## Toxoplasma gondii TGGT1_240980, Uncharacterized protein

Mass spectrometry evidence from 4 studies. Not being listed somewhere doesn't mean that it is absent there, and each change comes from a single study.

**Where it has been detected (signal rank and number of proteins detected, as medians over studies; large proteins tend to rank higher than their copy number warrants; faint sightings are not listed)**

tachyzoites	no. 840 of 4400 (3 studies, 790 to 970)
cultured cells	no. 710 of 2600 (1 study)

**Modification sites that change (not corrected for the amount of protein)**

S891 phosphorylation (TGGT1_240980): RON13 knock-down complemented with wild-type RON13 vs complemented with catalytically dead RON13 — extracellular RH ΔKu80 Toxoplasma gondii tachyzoites harvested from human foreskin fibroblast cultures — 6.6x higher (n=4)